## Pseudomonas putida copB, Copper resistance protein B [Q88C04]

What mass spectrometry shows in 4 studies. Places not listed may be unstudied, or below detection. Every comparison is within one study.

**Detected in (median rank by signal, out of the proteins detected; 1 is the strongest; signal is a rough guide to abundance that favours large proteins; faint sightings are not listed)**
• cultured cells: #1000 of 1900 (4 studies, 980 to 1000)

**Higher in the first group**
• isoprenol vs no isoprenol [Pseudomonas putida KT2440 strain HGL0496 cultured in M9 glucose medium]: 2.2x (n=3)
• isoprenol vs no isoprenol [Pseudomonas putida KT2440 strain HGL0638 cultured in M9 glucose medium]: 2.5x (n=3)
• isoprenol vs no isoprenol [Pseudomonas putida KT2440 strain HGL0640 cultured in M9 glucose medium]: 3.5x (n=3)
• evolved strain LSM1 vs parental strain JE3692, both in glucose minimal medium [cells of engineered Pseudomonas putida KT2440 strains]: 2.8x (n=4)
• evolved strain LSM1 vs parental strain JE3692, both in high sugar mixture medium [cells of engineered Pseudomonas putida KT2440 strains]: 2.4x (n=4)